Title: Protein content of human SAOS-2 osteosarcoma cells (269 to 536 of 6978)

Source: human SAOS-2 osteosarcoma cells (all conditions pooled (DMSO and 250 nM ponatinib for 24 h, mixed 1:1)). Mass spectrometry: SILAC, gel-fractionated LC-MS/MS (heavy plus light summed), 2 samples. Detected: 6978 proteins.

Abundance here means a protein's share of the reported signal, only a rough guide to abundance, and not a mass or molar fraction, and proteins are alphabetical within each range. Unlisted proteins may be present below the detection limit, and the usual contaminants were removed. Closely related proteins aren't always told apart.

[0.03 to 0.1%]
{"symbol": "ABCE1", "protein_id": "P61221", "name": "ATP-binding cassette sub-family E member 1"}
{"symbol": "ABCF1", "protein_id": "Q8NE71", "name": "ATP-binding cassette sub-family F member 1"}
{"symbol": "ACAA2", "protein_id": "P42765", "name": "3-ketoacyl-CoA thiolase, mitochondrial"}
{"symbol": "ACADM", "protein_id": "P11310", "name": "Medium-chain specific acyl-CoA dehydrogenase, mitochondrial"}
{"symbol": "ACAT1", "protein_id": "P24752", "name": "Acetyl-CoA acetyltransferase, mitochondrial"}
{"symbol": "ACO2", "protein_id": "Q99798", "name": "Aconitate hydratase, mitochondrial"}
{"symbol": "ACOT7", "protein_id": "O00154", "name": "Cytosolic acyl coenzyme A thioester hydrolase"}
{"symbol": "ACTG1", "protein_id": "P63261", "name": "Actin, cytoplasmic 2"}
{"symbol": "ACTN1", "protein_id": "P12814", "name": "Alpha-actinin-1"}
{"symbol": "ACTR2", "protein_id": "P61160", "name": "Actin-related protein 2"}
{"symbol": "ADAR", "protein_id": "P55265", "name": "Double-stranded RNA-specific adenosine deaminase"}
{"symbol": "ADH5", "protein_id": "P11766", "name": "Alcohol dehydrogenase class-3"}
{"symbol": "AGL", "protein_id": "P35573", "name": "Glycogen debranching enzyme"}
{"symbol": "AGPS", "protein_id": "O00116", "name": "Alkyldihydroxyacetonephosphate synthase, peroxisomal"}
{"symbol": "AK1", "protein_id": "P00568", "name": "Adenylate kinase isoenzyme 1"}
{"symbol": "AKR1A1", "protein_id": "P14550", "name": "Aldo-keto reductase family 1 member A1"}
{"symbol": "AKR1B1", "protein_id": "P15121", "name": "Aldo-keto reductase family 1 member B1"}
{"symbol": "ALDH18A1", "protein_id": "P54886", "name": "Delta-1-pyrroline-5-carboxylate synthase"}
{"symbol": "ALDH1B1", "protein_id": "P30837", "name": "Aldehyde dehydrogenase X, mitochondrial"}
{"symbol": "ALDH2", "protein_id": "P05091", "name": "Aldehyde dehydrogenase, mitochondrial"}
{"symbol": "ALDH9A1", "protein_id": "P49189", "name": "4-trimethylaminobutyraldehyde dehydrogenase"}
{"symbol": "AMPD2", "protein_id": "Q01433", "name": "AMP deaminase 2"}
{"symbol": "ANP32B", "protein_id": "Q92688", "name": "Acidic leucine-rich nuclear phosphoprotein 32 family member B"}
{"symbol": "ANXA11", "protein_id": "P50995", "name": "Annexin A11"}
{"symbol": "APEX1", "protein_id": "P27695", "name": "DNA repair nuclease/redox regulator APEX1"}
{"symbol": "APRT", "protein_id": "P07741", "name": "Adenine phosphoribosyltransferase"}
{"symbol": "ARF1/ARF3", "protein_id": "P84077", "name": "ADP-ribosylation factor 1"}
{"symbol": "ARHGEF2", "protein_id": "Q92974", "name": "Rho guanine nucleotide exchange factor 2"}
{"symbol": "ARPC3", "protein_id": "O15145", "name": "Actin-related protein 2/3 complex subunit 3"}
{"symbol": "ARPC4", "protein_id": "P59998", "name": "Actin-related protein 2/3 complex subunit 4"}
{"symbol": "ASNS", "protein_id": "P08243", "name": "Asparagine synthetase [glutamine-hydrolyzing]"}
{"symbol": "ATAD3A", "protein_id": "Q9NVI7", "name": "ATPase family AAA domain-containing protein 3A"}
{"symbol": "ATP2A2", "protein_id": "P16615", "name": "Sarcoplasmic/endoplasmic reticulum calcium ATPase 2"}
{"symbol": "ATP5PO", "protein_id": "P48047", "name": "ATP synthase peripheral stalk subunit OSCP, mitochondrial"}
{"symbol": "BCAP31", "protein_id": "P51572", "name": "B-cell receptor-associated protein 31"}
{"symbol": "CACYBP", "protein_id": "Q9HB71", "name": "Calcyclin-binding protein"}
{"symbol": "CAPN1", "protein_id": "P07384", "name": "Calpain-1 catalytic subunit"}
{"symbol": "CAPNS1", "protein_id": "P04632", "name": "Calpain small subunit 1"}
{"symbol": "CAPZA1", "protein_id": "P52907", "name": "F-actin-capping protein subunit alpha-1"}
{"symbol": "CARS1", "protein_id": "P49589", "name": "Cysteine--tRNA ligase, cytoplasmic"}
{"symbol": "CAV1", "protein_id": "Q03135", "name": "Caveolin-1"}
{"symbol": "CBR1", "protein_id": "P16152", "name": "Carbonyl reductase [NADPH] 1"}
{"symbol": "CCDC47", "protein_id": "Q96A33", "name": "PAT complex subunit CCDC47"}
{"symbol": "CDC42", "protein_id": "P60953", "name": "Cell division control protein 42 homolog"}
{"symbol": "CFL2", "protein_id": "Q9Y281", "name": "Cofilin-2"}
{"symbol": "CHD4", "protein_id": "Q14839", "name": "Chromodomain-helicase-DNA-binding protein 4"}
{"symbol": "CKAP5", "protein_id": "Q14008", "name": "Cytoskeleton-associated protein 5"}
{"symbol": "CKB", "protein_id": "P12277", "name": "Creatine kinase B-type"}
{"symbol": "CLIC4", "protein_id": "Q9Y696", "name": "Chloride intracellular channel protein 4"}
{"symbol": "CMPK1", "protein_id": "P30085", "name": "UMP-CMP kinase"}
{"symbol": "CNDP2", "protein_id": "Q96KP4", "name": "Cytosolic non-specific dipeptidase"}
{"symbol": "CNN2", "protein_id": "Q99439", "name": "Calponin-2"}
{"symbol": "CNN3", "protein_id": "Q15417", "name": "Calponin-3"}
{"symbol": "COL5A1", "protein_id": "P20908", "name": "Collagen alpha-1(V) chain"}
{"symbol": "COLGALT1", "protein_id": "Q8NBJ5", "name": "Procollagen galactosyltransferase 1"}
{"symbol": "COMT", "protein_id": "P21964", "name": "Catechol O-methyltransferase"}
{"symbol": "COTL1", "protein_id": "Q14019", "name": "Coactosin-like protein"}
{"symbol": "CS", "protein_id": "O75390", "name": "Citrate synthase, mitochondrial"}
{"symbol": "CSRP1", "protein_id": "P21291", "name": "Cysteine and glycine-rich protein 1"}
{"symbol": "CTNNA1", "protein_id": "P35221", "name": "Catenin alpha-1"}
{"symbol": "CTPS1", "protein_id": "P17812", "name": "CTP synthase 1"}
{"symbol": "CUL3", "protein_id": "Q13618", "name": "Cullin-3"}
{"symbol": "CYB5R3", "protein_id": "P00387", "name": "NADH-cytochrome b5 reductase 3"}
{"symbol": "CYCS", "protein_id": "P99999", "name": "Cytochrome c"}
{"symbol": "CYRIB", "protein_id": "Q9NUQ9", "name": "CYFIP-related Rac1 interactor B"}
{"symbol": "DCTN1", "protein_id": "Q14203", "name": "Dynactin subunit 1"}
{"symbol": "DCTN2", "protein_id": "Q13561", "name": "Dynactin subunit 2"}
{"symbol": "DDB1", "protein_id": "Q16531", "name": "DNA damage-binding protein 1"}
{"symbol": "DDT/DDTL", "protein_id": "P30046", "name": "D-dopachrome decarboxylase"}
{"symbol": "DDX17", "protein_id": "Q92841", "name": "Probable ATP-dependent RNA helicase DDX17"}
{"symbol": "DLD", "protein_id": "P09622", "name": "Dihydrolipoyl dehydrogenase, mitochondrial"}
{"symbol": "DLST", "protein_id": "P36957", "name": "Dihydrolipoyllysine-residue succinyltransferase component of 2-oxoglutarate dehydrogenase complex, mitochondrial"}
{"symbol": "DNAJC3", "protein_id": "Q13217", "name": "DnaJ homolog subfamily C member 3"}
{"symbol": "DPYSL3", "protein_id": "Q14195", "name": "Dihydropyrimidinase-related protein 3"}
{"symbol": "EEA1", "protein_id": "Q15075", "name": "Early endosome antigen 1"}
{"symbol": "EFTUD2", "protein_id": "Q15029", "name": "116 kDa U5 small nuclear ribonucleoprotein component"}
{"symbol": "EIF3D", "protein_id": "O15371", "name": "Eukaryotic translation initiation factor 3 subunit D"}
{"symbol": "EIF3E", "protein_id": "P60228", "name": "Eukaryotic translation initiation factor 3 subunit E"}
{"symbol": "EIF3F", "protein_id": "O00303", "name": "Eukaryotic translation initiation factor 3 subunit F"}
{"symbol": "EIF5A/EIF5AL1", "protein_id": "P63241", "name": "Eukaryotic translation initiation factor 5A-1"}
{"symbol": "ENAH", "protein_id": "Q8N8S7", "name": "Protein enabled homolog"}
{"symbol": "EPHA2", "protein_id": "P29317", "name": "Ephrin type-A receptor 2"}
{"symbol": "ERO1A", "protein_id": "Q96HE7", "name": "ERO1-like protein alpha"}
{"symbol": "ERP29", "protein_id": "P30040", "name": "Endoplasmic reticulum resident protein 29"}
{"symbol": "ERP44", "protein_id": "Q9BS26", "name": "Endoplasmic reticulum resident protein 44"}
{"symbol": "ESYT1", "protein_id": "Q9BSJ8", "name": "Extended synaptotagmin-1"}
{"symbol": "ETFA", "protein_id": "P13804", "name": "Electron transfer flavoprotein subunit alpha, mitochondrial"}
{"symbol": "ETFB", "protein_id": "P38117", "name": "Electron transfer flavoprotein subunit beta"}
{"symbol": "FABP5", "protein_id": "Q01469", "name": "Fatty acid-binding protein 5"}
{"symbol": "FARSA", "protein_id": "Q9Y285", "name": "Phenylalanine--tRNA ligase alpha subunit"}
{"symbol": "FDPS", "protein_id": "P14324", "name": "Farnesyl pyrophosphate synthase"}
{"symbol": "FERMT2", "protein_id": "Q96AC1", "name": "Fermitin family homolog 2"}
{"symbol": "FKBP10", "protein_id": "Q96AY3", "name": "Peptidyl-prolyl cis-trans isomerase FKBP10"}
{"symbol": "G3BP1", "protein_id": "Q13283", "name": "Ras GTPase-activating protein-binding protein 1"}
{"symbol": "G6PD", "protein_id": "P11413", "name": "Glucose-6-phosphate 1-dehydrogenase"}
{"symbol": "GAPDH", "protein_id": "P04406", "name": "Glyceraldehyde-3-phosphate dehydrogenase"}
{"symbol": "GBA1", "protein_id": "P04062", "name": "Lysosomal acid glucosylceramidase"}
{"symbol": "GDI2", "protein_id": "P50395", "name": "Rab GDP dissociation inhibitor beta"}
{"symbol": "GFPT1", "protein_id": "Q06210", "name": "Glutamine--fructose-6-phosphate aminotransferase [isomerizing] 1"}
{"symbol": "GLO1", "protein_id": "Q04760", "name": "Lactoylglutathione lyase"}
{"symbol": "GOT1", "protein_id": "P17174", "name": "Aspartate aminotransferase, cytoplasmic"}
{"symbol": "GOT2", "protein_id": "P00505", "name": "Aspartate aminotransferase, mitochondrial"}
{"symbol": "GSS", "protein_id": "P48637", "name": "Glutathione synthetase"}
{"symbol": "GSTM3", "protein_id": "P21266", "name": "Glutathione S-transferase Mu 3"}
{"symbol": "GSTO1", "protein_id": "P78417", "name": "Glutathione S-transferase omega-1"}
{"symbol": "GYS1", "protein_id": "P13807", "name": "Glycogen [starch] synthase, muscle"}
{"symbol": "H4C1", "protein_id": "P62805", "name": "Histone H4"}
{"symbol": "HNRNPA0", "protein_id": "Q13151", "name": "Heterogeneous nuclear ribonucleoprotein A0"}
{"symbol": "HNRNPUL1", "protein_id": "Q9BUJ2", "name": "Heterogeneous nuclear ribonucleoprotein U-like protein 1"}
{"symbol": "HSD17B4", "protein_id": "P51659", "name": "Peroxisomal multifunctional enzyme type 2"}
{"symbol": "HSP90AB2P", "protein_id": "Q58FF8", "name": "Putative heat shock protein HSP 90-beta 2"}
{"symbol": "HSPA1A", "protein_id": "H0YG33", "name": "Heat shock 70 kDa protein 1A/1B"}
{"symbol": "IDH1", "protein_id": "O75874", "name": "Isocitrate dehydrogenase [NADP] cytoplasmic"}
{"symbol": "IDH2", "protein_id": "P48735", "name": "Isocitrate dehydrogenase [NADP], mitochondrial"}
{"symbol": "IGF2R", "protein_id": "P11717", "name": "Cation-independent mannose-6-phosphate receptor"}
{"symbol": "IPO4", "protein_id": "Q8TEX9", "name": "Importin-4"}
{"symbol": "KARS1", "protein_id": "Q15046", "name": "Lysine--tRNA ligase"}
{"symbol": "KHDRBS1", "protein_id": "Q07666", "name": "KH domain-containing, RNA-binding, signal transduction-associated protein 1"}
{"symbol": "KHSRP", "protein_id": "Q92945", "name": "Far upstream element-binding protein 2"}
{"symbol": "KIF5B", "protein_id": "P33176", "name": "Kinesin-1 heavy chain"}
{"symbol": "LAMP1", "protein_id": "P11279", "name": "Lysosome-associated membrane glycoprotein 1"}
{"symbol": "LIMA1", "protein_id": "Q9UHB6", "name": "LIM domain and actin-binding protein 1"}
{"symbol": "LMAN1", "protein_id": "P49257", "name": "Protein ERGIC-53"}
{"symbol": "LMAN2", "protein_id": "Q12907", "name": "Vesicular integral-membrane protein VIP36"}
{"symbol": "LONP1", "protein_id": "P36776", "name": "Lon protease homolog, mitochondrial"}
{"symbol": "LRRC47", "protein_id": "Q8N1G4", "name": "Leucine-rich repeat-containing protein 47"}
{"symbol": "LRRC59", "protein_id": "Q96AG4", "name": "Leucine-rich repeat-containing protein 59"}
{"symbol": "LTA4H", "protein_id": "P09960", "name": "Leukotriene A-4 hydrolase"}
{"symbol": "MAGED2", "protein_id": "Q9UNF1", "name": "Melanoma-associated antigen D2"}
{"symbol": "MAP1A", "protein_id": "P78559", "name": "Microtubule-associated protein 1A"}
{"symbol": "MAPRE1", "protein_id": "Q15691", "name": "Microtubule-associated protein RP/EB family member 1"}
{"symbol": "MARCKS", "protein_id": "P29966", "name": "Myristoylated alanine-rich C-kinase substrate"}
{"symbol": "MCAM", "protein_id": "P43121", "name": "Cell surface glycoprotein MUC18"}
{"symbol": "MCM2", "protein_id": "P49736", "name": "DNA replication licensing factor MCM2"}
{"symbol": "MCM7", "protein_id": "P33993", "name": "DNA replication licensing factor MCM7"}
{"symbol": "MIF", "protein_id": "P14174", "name": "Macrophage migration inhibitory factor"}
{"symbol": "MOGS", "protein_id": "Q13724", "name": "Mannosyl-oligosaccharide glucosidase"}
{"symbol": "MRC2", "protein_id": "Q9UBG0", "name": "C-type mannose receptor 2"}
{"symbol": "MSH2", "protein_id": "P43246", "name": "DNA mismatch repair protein Msh2"}
{"symbol": "MSH6", "protein_id": "P52701", "name": "DNA mismatch repair protein Msh6"}
{"symbol": "MVP", "protein_id": "Q14764", "name": "Major vault protein"}
{"symbol": "MYDGF", "protein_id": "Q969H8", "name": "Myeloid-derived growth factor"}
{"symbol": "NAA15", "protein_id": "Q9BXJ9", "name": "N-alpha-acetyltransferase 15, NatA auxiliary subunit"}
{"symbol": "NAMPT", "protein_id": "P43490", "name": "Nicotinamide phosphoribosyltransferase"}
{"symbol": "NAP1L4", "protein_id": "Q99733", "name": "Nucleosome assembly protein 1-like 4"}
{"symbol": "NIBAN2", "protein_id": "Q96TA1", "name": "Protein Niban 2"}
{"symbol": "NPLOC4", "protein_id": "Q8TAT6", "name": "Nuclear protein localization protein 4 homolog"}
{"symbol": "NSF", "protein_id": "P46459", "name": "Vesicle-fusing ATPase"}
{"symbol": "NUDT21", "protein_id": "O43809", "name": "Cleavage and polyadenylation specificity factor subunit 5"}
{"symbol": "OLA1", "protein_id": "Q9NTK5", "name": "Obg-like ATPase 1"}
{"symbol": "OPA1", "protein_id": "O60313", "name": "Dynamin-like GTPase OPA1, mitochondrial"}
{"symbol": "OXCT1", "protein_id": "P55809", "name": "Succinyl-CoA:3-ketoacid coenzyme A transferase 1, mitochondrial"}
{"symbol": "P3H1", "protein_id": "Q32P28", "name": "Prolyl 3-hydroxylase 1"}
{"symbol": "PABPC1", "protein_id": "P11940", "name": "Polyadenylate-binding protein 1"}
{"symbol": "PC", "protein_id": "P11498", "name": "Pyruvate carboxylase, mitochondrial"}
{"symbol": "PCK2", "protein_id": "Q16822", "name": "Phosphoenolpyruvate carboxykinase [GTP], mitochondrial"}
{"symbol": "PDXK", "protein_id": "O00764", "name": "Pyridoxal kinase"}
{"symbol": "PEPD", "protein_id": "P12955", "name": "Xaa-Pro dipeptidase"}
{"symbol": "PGM2", "protein_id": "Q96G03", "name": "Phosphopentomutase"}
{"symbol": "PICALM", "protein_id": "Q13492", "name": "Phosphatidylinositol-binding clathrin assembly protein"}
{"symbol": "PKM", "protein_id": "P14618", "name": "Pyruvate kinase PKM"}
{"symbol": "PPA1", "protein_id": "Q15181", "name": "Inorganic pyrophosphatase"}
{"symbol": "PPM1G", "protein_id": "O15355", "name": "Protein phosphatase 1G"}
{"symbol": "PPP1R12A", "protein_id": "O14974", "name": "Protein phosphatase 1 regulatory subunit 12A"}
{"symbol": "PRDX5", "protein_id": "P30044", "name": "Peroxiredoxin-5, mitochondrial"}
{"symbol": "PREP", "protein_id": "P48147", "name": "Prolyl endopeptidase"}
{"symbol": "PRMT1", "protein_id": "Q99873", "name": "Protein arginine N-methyltransferase 1"}
{"symbol": "PRMT5", "protein_id": "O14744", "name": "Protein arginine N-methyltransferase 5"}
{"symbol": "PRPF19", "protein_id": "Q9UMS4", "name": "Pre-mRNA-processing factor 19"}
{"symbol": "PSMA4", "protein_id": "P25789", "name": "Proteasome subunit alpha type-4"}
{"symbol": "PSMA6", "protein_id": "P60900", "name": "Proteasome subunit alpha type-6"}
{"symbol": "PSMB2", "protein_id": "P49721", "name": "Proteasome subunit beta type-2"}
{"symbol": "PSMB3", "protein_id": "P49720", "name": "Proteasome subunit beta type-3"}
{"symbol": "PSMB4", "protein_id": "P28070", "name": "Proteasome subunit beta type-4"}
{"symbol": "PSMC1", "protein_id": "P62191", "name": "26S proteasome regulatory subunit 4"}
{"symbol": "PSMC2", "protein_id": "P35998", "name": "26S proteasome regulatory subunit 7"}
{"symbol": "PSMC4", "protein_id": "P43686", "name": "26S proteasome regulatory subunit 6B"}
{"symbol": "PSMC5", "protein_id": "P62195", "name": "26S proteasome regulatory subunit 8"}
{"symbol": "PSMD11", "protein_id": "O00231", "name": "26S proteasome non-ATPase regulatory subunit 11"}
{"symbol": "PSMD12", "protein_id": "O00232", "name": "26S proteasome non-ATPase regulatory subunit 12"}
{"symbol": "PSMD13", "protein_id": "Q9UNM6", "name": "26S proteasome non-ATPase regulatory subunit 13"}
{"symbol": "PSMD3", "protein_id": "O43242", "name": "26S proteasome non-ATPase regulatory subunit 3"}
{"symbol": "PSMD5", "protein_id": "Q16401", "name": "26S proteasome non-ATPase regulatory subunit 5"}
{"symbol": "PSME1", "protein_id": "Q06323", "name": "Proteasome activator complex subunit 1"}
{"symbol": "PSME2", "protein_id": "Q9UL46", "name": "Proteasome activator complex subunit 2"}
{"symbol": "PSPC1", "protein_id": "Q8WXF1", "name": "Paraspeckle component 1"}
{"symbol": "PTGES3", "protein_id": "Q15185", "name": "Prostaglandin E synthase 3"}
{"symbol": "RAB10", "protein_id": "P61026", "name": "Ras-related protein Rab-10"}
{"symbol": "RAB11B/RAB11A", "protein_id": "Q15907", "name": "Ras-related protein Rab-11B"}
{"symbol": "RAB14", "protein_id": "P61106", "name": "Ras-related protein Rab-14"}
{"symbol": "RACK1", "protein_id": "P63244", "name": "Small ribosomal subunit protein RACK1"}
{"symbol": "RAD23B", "protein_id": "P54727", "name": "UV excision repair protein RAD23 homolog B"}
{"symbol": "RANBP1", "protein_id": "P43487", "name": "Ran-specific GTPase-activating protein"}
{"symbol": "RCC2", "protein_id": "Q9P258", "name": "Protein RCC2"}
{"symbol": "RNPEP", "protein_id": "Q9H4A4", "name": "Aminopeptidase B"}
{"symbol": "RPL10A", "protein_id": "P62906", "name": "Large ribosomal subunit protein uL1"}
{"symbol": "RPL12", "protein_id": "P30050", "name": "Large ribosomal subunit protein uL11"}
{"symbol": "RPL13A", "protein_id": "P40429", "name": "Large ribosomal subunit protein uL13"}
{"symbol": "RPL14", "protein_id": "P50914", "name": "Large ribosomal subunit protein eL14"}
{"symbol": "RPL15", "protein_id": "P61313", "name": "Large ribosomal subunit protein eL15"}
{"symbol": "RPL18", "protein_id": "Q07020", "name": "Large ribosomal subunit protein eL18"}
{"symbol": "RPL18A", "protein_id": "Q02543", "name": "Large ribosomal subunit protein eL20"}
{"symbol": "RPL19", "protein_id": "P84098", "name": "Large ribosomal subunit protein eL19"}
{"symbol": "RPL22", "protein_id": "P35268", "name": "Large ribosomal subunit protein eL22"}
{"symbol": "RPL23A", "protein_id": "P62750", "name": "Large ribosomal subunit protein uL23"}
{"symbol": "RPL27", "protein_id": "P61353", "name": "Large ribosomal subunit protein eL27"}
{"symbol": "RPL28", "protein_id": "P46779", "name": "Large ribosomal subunit protein eL28"}
{"symbol": "RPL30", "protein_id": "P62888", "name": "Large ribosomal subunit protein eL30"}
{"symbol": "RPL31", "protein_id": "P62899", "name": "Large ribosomal subunit protein eL31"}
{"symbol": "RPL35A", "protein_id": "P18077", "name": "Large ribosomal subunit protein eL33"}
{"symbol": "RPL8", "protein_id": "P62917", "name": "Large ribosomal subunit protein uL2"}
{"symbol": "RPL9", "protein_id": "P32969", "name": "Large ribosomal subunit protein uL6"}
{"symbol": "RPLP1", "protein_id": "P05386", "name": "Large ribosomal subunit protein P1"}
{"symbol": "RPS14", "protein_id": "P62263", "name": "Small ribosomal subunit protein uS11"}
{"symbol": "RPS15A", "protein_id": "P62244", "name": "Small ribosomal subunit protein uS8"}
{"symbol": "RPS17", "protein_id": "P08708", "name": "Small ribosomal subunit protein eS17"}
{"symbol": "RPS20", "protein_id": "P60866", "name": "Small ribosomal subunit protein uS10"}
{"symbol": "RPS23", "protein_id": "P62266", "name": "Small ribosomal subunit protein uS12"}
{"symbol": "RPS24", "protein_id": "P62847", "name": "Small ribosomal subunit protein eS24"}
{"symbol": "RPS25", "protein_id": "P62851", "name": "Small ribosomal subunit protein eS25"}
{"symbol": "RPS3A", "protein_id": "P61247", "name": "Small ribosomal subunit protein eS1"}
{"symbol": "RPS6", "protein_id": "P62753", "name": "Small ribosomal subunit protein eS6"}
{"symbol": "RPS8", "protein_id": "P62241", "name": "Small ribosomal subunit protein eS8"}
{"symbol": "RRM1", "protein_id": "P23921", "name": "Ribonucleoside-diphosphate reductase large subunit"}
{"symbol": "RTCB", "protein_id": "Q9Y3I0", "name": "RNA-splicing ligase RtcB homolog"}
{"symbol": "S100A11", "protein_id": "P31949", "name": "Protein S100-A11"}
{"symbol": "SCP2", "protein_id": "P22307", "name": "Sterol carrier protein 2"}
{"symbol": "SDHA", "protein_id": "P31040", "name": "Succinate dehydrogenase [ubiquinone] flavoprotein subunit, mitochondrial"}
{"symbol": "SEC23A", "protein_id": "Q15436", "name": "Protein transport protein Sec23A"}
{"symbol": "SEC31A", "protein_id": "O94979", "name": "Protein transport protein Sec31A"}
{"symbol": "SF3A1", "protein_id": "Q15459", "name": "Splicing factor 3A subunit 1"}
{"symbol": "SF3B2", "protein_id": "Q13435", "name": "Splicing factor 3B subunit 2"}
{"symbol": "SLC25A3", "protein_id": "Q00325", "name": "Solute carrier family 25 member 3"}
{"symbol": "SLC25A6", "protein_id": "P12236", "name": "ADP/ATP translocase 3"}
{"symbol": "SMC1A", "protein_id": "Q14683", "name": "Structural maintenance of chromosomes protein 1A"}
{"symbol": "SMC2", "protein_id": "O95347", "name": "Structural maintenance of chromosomes protein 2"}
{"symbol": "SMC4", "protein_id": "Q9NTJ3", "name": "Structural maintenance of chromosomes protein 4"}
{"symbol": "SOD1", "protein_id": "P00441", "name": "Superoxide dismutase [Cu-Zn]"}
{"symbol": "SRP14", "protein_id": "P37108", "name": "Signal recognition particle 14 kDa protein"}
{"symbol": "SRP54", "protein_id": "P61011", "name": "Signal recognition particle subunit SRP54"}
{"symbol": "SRP68", "protein_id": "Q9UHB9", "name": "Signal recognition particle subunit SRP68"}
{"symbol": "SSB", "protein_id": "P05455", "name": "Lupus La protein"}
{"symbol": "SSR4", "protein_id": "P51571", "name": "Translocon-associated protein subunit delta"}
{"symbol": "SSRP1", "protein_id": "Q08945", "name": "FACT complex subunit SSRP1"}
{"symbol": "ST13/ST13P5/ST13P4", "protein_id": "P50502", "name": "Hsc70-interacting protein"}
{"symbol": "STAT1", "protein_id": "P42224", "name": "Signal transducer and activator of transcription 1-alpha/beta"}
{"symbol": "STRAP", "protein_id": "Q9Y3F4", "name": "Serine-threonine kinase receptor-associated protein"}
{"symbol": "STT3A", "protein_id": "P46977", "name": "Dolichyl-diphosphooligosaccharide--protein glycosyltransferase subunit STT3A"}
{"symbol": "SUPT16H", "protein_id": "Q9Y5B9", "name": "FACT complex subunit SPT16"}
{"symbol": "TBCD", "protein_id": "Q9BTW9", "name": "Tubulin-specific chaperone D"}
{"symbol": "TJP1", "protein_id": "Q07157", "name": "Tight junction protein 1"}
{"symbol": "TLN2", "protein_id": "Q9Y4G6", "name": "Talin-2"}
{"symbol": "TMED10", "protein_id": "P49755", "name": "Transmembrane emp24 domain-containing protein 10"}
{"symbol": "TNPO1", "protein_id": "Q92973", "name": "Transportin-1"}
{"symbol": "TPR", "protein_id": "P12270", "name": "Nucleoprotein TPR"}
{"symbol": "TRIM25", "protein_id": "Q14258", "name": "E3 ubiquitin/ISG15 ligase TRIM25"}
{"symbol": "TXNRD1", "protein_id": "Q16881", "name": "Thioredoxin reductase 1, cytoplasmic"}
{"symbol": "U2AF2", "protein_id": "P26368", "name": "Splicing factor U2AF 65 kDa subunit"}
{"symbol": "UBA6", "protein_id": "A0AVT1", "name": "Ubiquitin-like modifier-activating enzyme 6"}
{"symbol": "UPF1", "protein_id": "Q92900", "name": "Regulator of nonsense transcripts 1"}
{"symbol": "USP14", "protein_id": "P54578", "name": "Ubiquitin carboxyl-terminal hydrolase 14"}
{"symbol": "USP9X", "protein_id": "Q93008", "name": "Ubiquitin carboxyl-terminal hydrolase 9X"}
{"symbol": "UTRN", "protein_id": "P46939", "name": "Utrophin"}
{"symbol": "VPS35", "protein_id": "Q96QK1", "name": "Vacuolar protein sorting-associated protein 35"}
{"symbol": "XPNPEP1", "protein_id": "Q9NQW7", "name": "Xaa-Pro aminopeptidase 1"}
{"symbol": "XPOT", "protein_id": "O43592", "name": "Exportin-T"}
{"symbol": "YWHAG", "protein_id": "P61981", "name": "14-3-3 protein gamma"}
{"symbol": "ZYX", "protein_id": "Q15942", "name": "Zyxin"}